Title: Equus caballus RPLP0 – Large ribosomal subunit protein uL10

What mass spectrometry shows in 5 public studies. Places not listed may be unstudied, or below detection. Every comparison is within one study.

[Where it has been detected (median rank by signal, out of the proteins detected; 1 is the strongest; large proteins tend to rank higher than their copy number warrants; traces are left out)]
* superficial digital flexor tendon  #310 of 4600 (1 study)
* articular cartilage  #280 of 3000 (1 study)
* deep digital flexor tendon  #330 of 3900 (1 study)
* common digital extensor tendon  #330 of 3800 (1 study)
* endometrium  #300 of 2000 (1 study)
* myofibroblasts  #400 of 3200 (1 study)
* left ventricle  #890 of 4500 (1 study)
* left atrium  #1000 of 4500 (1 study)
* right atrium  #1100 of 4800 (1 study)
* right ventricle  #1100 of 4600 (1 study)